EF_0241 (UPF0145 protein EF_0241), Enterococcus faecalis [P59631]

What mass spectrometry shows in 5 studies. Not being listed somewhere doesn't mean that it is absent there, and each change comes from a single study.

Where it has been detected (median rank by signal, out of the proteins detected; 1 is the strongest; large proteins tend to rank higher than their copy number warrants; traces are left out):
* cultured cells; rank 340 of 1700 (2 studies, 50 to 630)
* biofilm (Proteus mirabilis with Enterococcus faecalis); rank 810 of 5000 (1 study)
* biofilm (Proteus mirabilis with Escherichia coli with Enterococcus faecalis); rank 950 of 5700 (1 study)

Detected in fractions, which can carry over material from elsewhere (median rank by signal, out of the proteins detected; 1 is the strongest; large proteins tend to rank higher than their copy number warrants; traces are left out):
* cultured cells, soluble fraction; rank 440 of 1500 (1 study)

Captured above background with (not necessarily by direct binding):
* probe A-PM-P2 50 µM vs DMSO — probe-labelled Enterococcus faecalis V583 cells, avidin pull-down — quantified only in P2 50 µM (n=4)